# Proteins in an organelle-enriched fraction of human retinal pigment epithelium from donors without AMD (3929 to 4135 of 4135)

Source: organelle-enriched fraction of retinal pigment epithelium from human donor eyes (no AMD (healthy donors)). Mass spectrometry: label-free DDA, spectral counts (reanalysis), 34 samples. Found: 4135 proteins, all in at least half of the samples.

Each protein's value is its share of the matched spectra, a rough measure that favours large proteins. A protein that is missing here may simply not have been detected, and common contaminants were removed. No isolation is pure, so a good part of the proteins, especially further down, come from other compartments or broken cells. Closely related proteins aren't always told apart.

Symbol	Accession	Amount (ppm)	Detected in	Known location
TMEM219	Q86XT9	20	21/34	cell membrane
RCHY1	Q96PM5	20	18/34	nucleus and cytoplasm
SMN1	Q16637	20	21/34	nucleus and gem
C2CD2L	O14523	20	20/34	endoplasmic reticulum and cell membrane
HOGA1	Q86XE5	20	21/34	mitochondrion
TRAPPC6A	O75865	20	21/34	Golgi and endoplasmic reticulum
POTEJ	P0CG39	20	19/34	
TBC1D2	Q9BYX2	20	18/34	cytoplasm and cytoplasmic vesicle
DDX23	Q9BUQ8	20	18/34	nucleus and chromosome
SORBS1	Q9BX66	20	20/34	cell junction and adherens junction
TCEA1	P23193	20	20/34	nucleus
MOB4	Q9Y3A3	20	17/34	cytoplasm and perinuclear region
GPC6	Q9Y625	19	19/34	cell membrane and secreted
DTNBP1	Q96EV8	19	20/34	cytoplasm and cytoplasmic vesicle membrane
NCAM2	O15394	19	18/34	cell membrane
FUS	P35637	19	18/34	nucleus
ROBO2	Q9HCK4	19	17/34	membrane
LACTB	P83111	19	18/34	mitochondrion
ZNF326	Q5BKZ1	19	20/34	nucleus
KLC3	Q6P597	19	19/34	cytoplasm and cytoskeleton
GPRC5B	Q9NZH0	19	18/34	cell membrane and cytoplasmic vesicle membrane
KATNA1	O75449	19	20/34	cytoplasm and midbody
CPM	P14384	19	17/34	cell membrane
GPS1	Q13098	19	20/34	cytoplasm and nucleus
ACOT4	Q8N9L9	19	20/34	peroxisome
VIPAS39	Q9H9C1	19	17/34	cytoplasm and cytoplasmic vesicle
POGLUT2	Q6UW63	19	20/34	endoplasmic reticulum
LAMA5	O15230	19	20/34	secreted and extracellular space
CDC23	Q9UJX2	19	20/34	
EMG1	Q92979	19	20/34	nucleus and nucleolus
C6orf136	Q5SQH8	19	20/34	
PDS5A	Q29RF7	19	19/34	nucleus
NOTCH1	P46531	19	18/34	cell membrane and late endosome membrane
ATRN	O75882	19	17/34	cell membrane and secreted
PET100	P0DJ07	19	20/34	membrane and mitochondrion
TGFB2	P61812	19	20/34	secreted and extracellular space
TIMM17A	Q99595	19	20/34	mitochondrion
PFDN2	Q9UHV9	19	20/34	nucleus and cytoplasm
PCNA	P12004	19	20/34	nucleus
DCTN5	Q9BTE1	19	20/34	cytoplasm and cytoskeleton
BTC	P35070	19	19/34	secreted and extracellular space
PPM1H	Q9ULR3	19	17/34	nucleus and cytoplasm
CALCOCO1	Q9P1Z2	19	17/34	cytoplasm and nucleus
PUF60	Q9UHX1	19	19/34	nucleus
BNIP2	Q12982	18	18/34	cytoplasm and perinuclear region
NISCH	Q9Y2I1	18	17/34	cell membrane and cytoplasm
HSPB6	O14558	18	19/34	cytoplasm and nucleus
PSMB6	P28072	18	18/34	cytoplasm and nucleus
PTK2	Q05397	18	20/34	cell junction and focal adhesion
LAMC1	P11047	18	18/34	secreted and extracellular space
MVB12A	Q96EY5	18	19/34	cytoplasm and nucleus
MT-ATP8	P03928	18	17/34	mitochondrion
STARD3	Q14849	18	20/34	late endosome membrane
HPS3	Q969F9	18	18/34	cytoplasm and cytosol
LYRM4	Q9HD34	18	17/34	mitochondrion and nucleus
ZDHHC3	Q9NYG2	18	20/34	Golgi
NEB	P20929	18	18/34	cytoplasm and myofibril
FMC1	Q96HJ9	18	17/34	mitochondrion
STAMBP	O95630	18	19/34	nucleus and membrane
MYO18A	Q92614	18	19/34	Golgi and cytoplasm
BORCS8	Q96FH0	18	18/34	lysosome
KIF2A	O00139	18	18/34	cytoplasm and cytoskeleton
STK3	Q13188	18	19/34	cytoplasm and nucleus
TRIP10	Q15642	18	18/34	cytoplasm and cytoskeleton
CDC16	Q13042	18	17/34	cytoplasm and cytoskeleton
SLC29A4	Q7RTT9	18	19/34	cell membrane and apical cell membrane
BIRC6	Q9NR09	18	18/34	Golgi and endosome
TNFRSF14	Q92956	18	18/34	cell membrane
OSBPL5	Q9H0X9	18	19/34	endoplasmic reticulum
TYSND1	Q2T9J0	18	19/34	peroxisome
TCTN2	Q96GX1	18	19/34	membrane and cytoplasm
ZC3H7A	Q8IWR0	18	17/34	nucleus
PPP6R1	Q9UPN7	18	18/34	cytoplasm
LRRC9	Q6ZRR7	18	19/34	
CADM3	Q8N126	18	19/34	cell membrane and cell junction
MRPS24	Q96EL2	18	19/34	mitochondrion
GORASP1	Q9BQQ3	18	18/34	Golgi and endoplasmic reticulum
KCMF1	Q9P0J7	18	19/34	cytoplasm and late endosome
S100A13	Q99584	18	18/34	cytoplasm and secreted
WDR77	Q9BQA1	17	19/34	nucleus and cytoplasm
TMBIM6	P55061	17	19/34	endoplasmic reticulum
FAM161A	Q3B820	17	19/34	cytoplasm and cytoskeleton
DCAF11	Q8TEB1	17	19/34	
PRSS33	Q8NF86	17	18/34	secreted
ARMC6	Q6NXE6	17	18/34	
ATE1	O95260	17	18/34	nucleus and cytoplasm
HNRNPAB	Q99729	17	19/34	nucleus and cytoplasm
UPF2	Q9HAU5	17	19/34	cytoplasm and perinuclear region
EIF3K	Q9UBQ5	17	19/34	nucleus and cytoplasm
NXN	Q6DKJ4	17	19/34	cytoplasm and cytosol
SLC26A11	Q86WA9	17	19/34	cell membrane and lysosome
SOX13	Q9UN79	17	19/34	nucleus and cytoplasm
PDSS2	Q86YH6	17	19/34	mitochondrion
PRKCZ	Q05513	17	19/34	cytoplasm and endosome
IRF2	P14316	17	19/34	nucleus
CLEC16A	Q2KHT3	17	19/34	endosome membrane and lysosome
FAM114A2	Q9NRY5	17	19/34	
SERAC1	Q96JX3	17	19/34	mitochondrion and endoplasmic reticulum
MKRN2	Q9H000	17	17/34	cytoplasm and nucleus
TOMM40L	Q969M1	17	18/34	mitochondrion
PTPN3	P26045	17	19/34	cell membrane and cytoplasm
TOMM34	Q15785	17	18/34	cytoplasm and mitochondrion
WWC2	Q6AWC2	17	18/34	cytoplasm and cytosol
MGMT	P16455	17	19/34	nucleus
SGMS1	Q86VZ5	17	19/34	Golgi
PIR	O00625	17	19/34	nucleus and cytoplasm
SYT11	Q9BT88	17	19/34	cytoplasmic vesicle membrane and perikaryon
NUDT7	P0C024	17	19/34	peroxisome
CNNM4	Q6P4Q7	17	19/34	cell membrane
MED1	Q15648	17	19/34	nucleus
OLFM1	Q99784	17	18/34	secreted and synapse
CAPN7	Q9Y6W3	17	18/34	nucleus
LSM6	P62312	17	18/34	cytoplasm and nucleus
ALKBH7	Q9BT30	17	17/34	mitochondrion
WDR54	Q9H977	16	18/34	vesicle and cytoplasm
FAR1	Q8WVX9	16	18/34	peroxisome
UVRAG	Q9P2Y5	16	18/34	late endosome and lysosome
CCM2	Q9BSQ5	16	17/34	cytoplasm
ZSWIM8	A7E2V4	16	18/34	cytoplasm and cytosol
BAK1	Q16611	16	18/34	mitochondrion
THBS1	P07996	16	17/34	secreted and cell surface
RBBP9	O75884	16	18/34	
BCO2	Q9BYV7	16	18/34	mitochondrion
DDI2	Q5TDH0	16	18/34	cytoplasm and cytosol
FAM83H	Q6ZRV2	16	18/34	cytoplasm and cytoskeleton
PVR	P15151	16	18/34	cell membrane and secreted
BLOC1S2	Q6QNY1	16	17/34	cytoplasm and cytoskeleton
NECTIN1	Q15223	16	18/34	cell membrane and cell junction
HYDIN	Q4G0P3	16	18/34	cell projection and cilium
SMARCE1	Q969G3	16	18/34	nucleus
OTX2	P32243	16	18/34	nucleus
SPHK1	Q9NYA1	16	18/34	cytoplasm and nucleus
PTPRF	P10586	16	17/34	membrane
PDCD4	Q53EL6	16	18/34	nucleus and cytoplasm
PHACTR2	O75167	16	18/34	membrane
HK3	P52790	16	18/34	
TECPR2	O15040	16	18/34	
RCN3	Q96D15	16	18/34	endoplasmic reticulum
RPF2	Q9H7B2	16	18/34	nucleus and nucleolus
PYCR3	Q53H96	16	18/34	cytoplasm
MRPL27	Q9P0M9	16	17/34	mitochondrion
TTC19	Q6DKK2	16	18/34	mitochondrion
PPCS	Q9HAB8	16	18/34	
MPI	P34949	16	17/34	cytoplasm
NOLC1	Q14978	16	18/34	nucleus and nucleolus
ANKRD46	Q86W74	16	18/34	membrane
RPGRIP1	Q96KN7	16	18/34	cell projection and cilium
TLCD2	A6NGC4	16	18/34	cell membrane
CLIP1	P30622	16	18/34	cytoplasm and cytoskeleton
ZC3H15	Q8WU90	16	17/34	cytoplasm and nucleus
LZIC	Q8WZA0	16	18/34	
BZW1	Q7L1Q6	16	18/34	
GLCE	O94923	16	18/34	Golgi
RAB33A	Q14088	16	18/34	cell membrane
TSPAN14	Q8NG11	16	18/34	cell membrane
PTGR1	Q14914	16	18/34	cytoplasm
SAMD4B	Q5PRF9	16	18/34	cytoplasm and nucleus
RGL2	O15211	16	17/34	
LRRFIP2	Q9Y608	16	17/34	
SNX13	Q9Y5W8	16	18/34	early endosome membrane
UQCC4	Q4G0I0	16	18/34	mitochondrion
POLR2A	P24928	16	18/34	nucleus and cytoplasm
GNG13	Q9P2W3	16	18/34	cell membrane
PRELP	P51888	16	18/34	secreted and extracellular space
PLBD1	Q6P4A8	16	17/34	lysosome
MRPL54	Q6P161	16	18/34	mitochondrion
CD74	P04233	16	17/34	cell membrane and endoplasmic reticulum
LSM12	Q3MHD2	15	18/34	cytoplasm
RIGI	O95786	15	17/34	cytoplasm and cell projection
OSTF1	Q92882	15	18/34	cytoplasm
TXNDC11	Q6PKC3	15	17/34	endoplasmic reticulum
DDX21	Q9NR30	15	17/34	nucleus and nucleolus
SIX3	O95343	15	18/34	nucleus
NIT1	Q86X76	15	17/34	mitochondrion and cytoplasm
ANK2	Q01484	15	17/34	cytoplasm and cytoskeleton
APOC3	P02656	15	17/34	secreted
GNL1	P36915	15	17/34	
NECAP1	Q8NC96	15	17/34	cytoplasmic vesicle and clathrin-coated vesicle membrane
EXOC8	Q8IYI6	15	17/34	cytoplasm and perinuclear region
RNF185	Q96GF1	15	17/34	mitochondrion and endoplasmic reticulum
SLC25A26	Q70HW3	15	17/34	mitochondrion
UBE2M	P61081	15	17/34	
REPS2	Q8NFH8	15	17/34	cytoplasm
GK	P32189	15	17/34	mitochondrion and nucleus
DYM	Q7RTS9	15	17/34	cytoplasm and Golgi
EIF3H	O15372	15	17/34	cytoplasm
MRM3	Q9HC36	15	17/34	mitochondrion
NUP98	P52948	15	17/34	nucleus and nuclear pore complex
ANGEL1	Q9UNK9	15	17/34	
NCDN	Q9UBB6	15	17/34	cytoplasm and cytosol
NAPEPLD	Q6IQ20	15	17/34	Golgi and early endosome membrane
GC	P02774	15	17/34	secreted
CD151	P48509	14	17/34	cell membrane
GRIA2	P42262	14	17/34	cell membrane and postsynaptic cell membrane
MPP7	Q5T2T1	14	17/34	membrane and lateral cell membrane
PXDN	Q92626	14	17/34	secreted and extracellular space
LSM4	Q9Y4Z0	14	17/34	nucleus
GALM	Q96C23	14	17/34	cytoplasm
CHPT1	Q8WUD6	14	17/34	Golgi
AREL1	O15033	14	17/34	
ERBIN	Q96RT1	14	17/34	cell junction and hemidesmosome
EMILIN3	Q9NT22	14	17/34	secreted and extracellular space
SUB1	P53999	14	17/34	nucleus
SELENOP	P49908	14	17/34	secreted
SLC45A4	Q5BKX6	14	17/34	membrane
LARP7	Q4G0J3	14	17/34	nucleus and nucleoplasm
SIK3	Q9Y2K2	14	17/34	cytoplasm